PF3D7_0308600 (Pre-mRNA-processing factor 19) in Plasmodium falciparum

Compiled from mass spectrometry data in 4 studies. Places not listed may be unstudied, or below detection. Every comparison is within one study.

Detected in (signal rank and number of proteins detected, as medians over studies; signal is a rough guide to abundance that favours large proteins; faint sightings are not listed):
- cultured cells [no. 740 of 3800 (2 studies, 580 to 890)]
- gametocytes [no. 940 of 4300 (1 study)]
- asexual blood stage (Plasmodium falciparum with Homo sapiens) [no. 1400 of 5900 (1 study)]

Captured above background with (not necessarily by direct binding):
- PfSAMS-GFP-BirA pull-down vs wild-type NF54 control pull-down, in streptavidin pull-downs from schizont-stage Plasmodium falciparum NF54 parasites cultured in human erythrocytes: 4.4× (n=3)